## CDS1 (Phosphatidate cytidylyltransferase) in Candida albicans [A0A1D8PNV9]

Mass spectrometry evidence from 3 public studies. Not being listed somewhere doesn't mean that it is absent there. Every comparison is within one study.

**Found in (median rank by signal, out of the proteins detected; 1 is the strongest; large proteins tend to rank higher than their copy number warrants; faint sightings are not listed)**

cultured cells [#2000 of 4300 (1 study)]
bone marrow-derived macrophages (Mus musculus with Candida albicans) [#5900 of 9300 (1 study)]

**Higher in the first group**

Candida albicans SC5314 cells; Lee medium vs YNB minimal medium: quantified only in Lee (n=4)